Macaca mulatta ABI2 Abl interactor 2 [A0A1D5QAQ1]

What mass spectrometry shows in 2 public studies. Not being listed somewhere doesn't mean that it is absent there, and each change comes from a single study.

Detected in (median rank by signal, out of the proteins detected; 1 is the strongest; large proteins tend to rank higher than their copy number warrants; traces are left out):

• frontal pole | no. 560 of 6000 (1 study)
• supramarginal gyrus | no. 620 of 6200 (1 study)
• hippocampus | no. 640 of 5800 (1 study)
• superior temporal gyrus | no. 710 of 6000 (1 study)
• hypothalamus | no. 1100 of 6100 (1 study)
• entorhinal cortex | no. 740 of 1300 (1 study)
• fallopian tube | no. 1700 of 6400 (1 study)
• uterus | no. 1500 of 4800 (1 study)
• lung | no. 2000 of 6200 (1 study)
• spleen | no. 2100 of 6400 (1 study)
• stomach | no. 2200 of 6600 (1 study)
• ileocecum | no. 2200 of 5300 (1 study)
• aortic arch | no. 2100 of 4800 (1 study)
• adrenal gland | no. 2700 of 7100 (1 study)
• femoral artery | no. 1900 of 3500 (1 study)
• pituitary gland | no. 2800 of 7200 (1 study)
• duodenum | no. 2700 of 5900 (1 study)
• ovary | no. 2300 of 4400 (1 study)
• femoral vein | no. 2100 of 3300 (1 study)
• cecum | no. 3000 of 6500 (1 study)
• carotid artery | no. 3100 of 4500 (1 study)
• thyroid gland | no. 3200 of 5000 (1 study)